**Metabolites in mouse intestinal organoids under control culture**

Mouse intestinal organoids, three-dimensional epithelial cultures grown from intestinal stem cells, were kept in IntestiCult growth medium and given a D-Hanks salt solution for 24 hours as the untreated control. Intracellular metabolites were extracted in cold methanol after washing and measured by HILIC LC-MS in negative ion mode against a panel of central-carbon, nucleotide, amino acid and lipid metabolites.

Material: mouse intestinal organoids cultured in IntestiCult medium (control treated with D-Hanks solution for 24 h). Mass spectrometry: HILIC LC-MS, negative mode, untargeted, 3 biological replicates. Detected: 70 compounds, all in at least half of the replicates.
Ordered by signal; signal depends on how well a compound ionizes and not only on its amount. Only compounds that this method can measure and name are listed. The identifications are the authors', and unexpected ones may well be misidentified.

| rank | metabolite |
| --- | --- |
| 1 | Glutathione |
| 2 | ADP |
| 3 | Phenylalanine |
| 4 | Tyrosine |
| 5 | Pantothenic acid |
| 6 | ATP |
| 7 | Cytidine |
| 8 | Histidine |
| 9 | Isoleucine |
| 10 | Citric acid |
| 11 | Lysine |
| 12 | Glutamine |
| 13 | UTP |
| 14 | UDP-N-acetylgalactosamine |
| 15 | 3'-AMP |
| 16 | PE 18:2_18:0 |
| 17 | Glutamic acid |
| 18 | Glutathione disulfide |
| 19 | UDP-glucose |
| 20 | Tryptophan |
| 21 | LPC 15:0 |
| 22 | PE 18:1/20:1 |
| 23 | Erucic acid |
| 24 | LPE 20:1 |
| 25 | PE 16:1_18:0 |
| 26 | LPE 18:1 |
| 27 | UDP-glucuronic acid |
| 28 | Leucine |
| 29 | Uridine |
| 30 | Proline |
| 31 | UDP |
| 32 | Fructose 6-phosphate |
| 33 | LPE 20:0 |
| 34 | NAD+ |
| 35 | Folic acid |
| 36 | Alanine |
| 37 | Xanthine |
| 38 | Valine |
| 39 | cAMP |
| 40 | Glucose 6-phosphate |
| 41 | GMP |
| 42 | GDP |
| 43 | GTP |
| 44 | Pyruvic acid |
| 45 | LPE 16:0 |
| 46 | Riboflavin |
| 47 | LPG 16:0 |
| 48 | Glyceraldehyde 3-phosphate |
| 49 | Glucosamine 6-phosphate |
| 50 | Glycine |
| 51 | LPE 22:1 |
| 52 | Fructose 1,6-bisphosphate |
| 53 | FAD |
| 54 | dTTP |
| 55 | NADH |
| 56 | AMP |
| 57 | Adenine |
| 58 | Cysteine |
| 59 | Malic acid |
| 60 | Fructose 1-phosphate |
| 61 | Lactic acid |
| 62 | Nicotinuric acid |
| 63 | Serine |
| 64 | dTDP |
| 65 | ADP-glucose |
| 66 | Dihydroxyacetone phosphate |
| 67 | Fumaric acid |
| 68 | Thymine |
| 69 | CDP |
| 70 | Hypoxanthine |